== mppA (Putative periplasmic murein peptide-binding protein), Yersinia pestis ==

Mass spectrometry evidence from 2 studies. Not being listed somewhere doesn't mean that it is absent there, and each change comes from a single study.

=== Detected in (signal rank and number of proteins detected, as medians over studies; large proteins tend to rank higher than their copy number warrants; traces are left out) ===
- flea proventriculus (Yersinia pestis with Xenopsylla cheopis): #350 of 1300 (1 study)
- cultured cells: #600 of 1600 (1 study)

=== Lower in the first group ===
- Yersinia pestis KIM10+ grown in LB broth at 21 °C to mid-exponential phase | hdfR deletion vs wild type, grown at 21 °C | 1.5-fold (n=5)